striated muscle preferentially expressed protein kinase (XP_020930538.1), Sus scrofa

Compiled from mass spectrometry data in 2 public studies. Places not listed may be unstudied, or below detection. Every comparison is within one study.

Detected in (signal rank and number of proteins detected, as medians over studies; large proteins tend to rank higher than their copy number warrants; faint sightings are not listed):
skeletal muscle (thigh) | no. 760 of 1700 (1 study)
skeletal muscle (upper arm) | no. 740 of 1600 (1 study)
triceps brachii muscle | no. 580 of 950 (1 study)
biceps femoris muscle | no. 580 of 910 (1 study)
skeletal muscle | no. 950 of 1800 (2 studies, 860 to 1000)